# MIF (Macrophage migration inhibitory factor), Macaca mulatta [Q6DN04]

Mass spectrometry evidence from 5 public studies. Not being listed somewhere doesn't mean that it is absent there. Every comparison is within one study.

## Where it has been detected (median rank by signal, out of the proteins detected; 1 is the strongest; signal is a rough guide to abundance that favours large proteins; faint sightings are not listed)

entorhinal cortex; #63 of 1300 (1 study)
primary visual cortex; #72 of 1200 (1 study)
dorsolateral prefrontal cortex; #91 of 1100 (1 study)
seminal plasma; #1000 of 1600 (1 study)

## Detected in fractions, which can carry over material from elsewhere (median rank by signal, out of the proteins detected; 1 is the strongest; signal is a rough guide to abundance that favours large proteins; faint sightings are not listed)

prefrontal cortex, heat-stable fraction; #320 of 1200 (1 study)

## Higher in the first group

albumin-depleted amniotic fluid from pregnant rhesus macaques; gestation day 110 vs day 85: 1.4-fold (n=7)
albumin-depleted amniotic fluid from pregnant rhesus macaques; gestation day 135 vs day 85: 1.6-fold (n=7)

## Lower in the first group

lens nucleus of female rhesus macaques; water-insoluble vs water-soluble fraction, young: 7.7-fold (n=4)